Title: Drosophila melanogaster Alpha-mannosidase (LManIV)

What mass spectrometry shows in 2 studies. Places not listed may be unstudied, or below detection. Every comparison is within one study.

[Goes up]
  whole third instar Drosophila melanogaster larvae; heterozygous atg2 mutation vs mtDNA mutator alone: 2.5-fold (n=4)
  whole third instar Drosophila melanogaster larvae; heterozygous dilp1 mutation vs mtDNA mutator alone: 3-fold (n=4)
  whole third instar Drosophila melanogaster larvae; heterozygous tim14 mutation vs mtDNA mutator alone: 2.6-fold (n=4)

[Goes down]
  dissected guts of adult female Drosophila melanogaster; P. entomophila infection (16 h) vs uninfected: quantified only in female uninfected (n=5)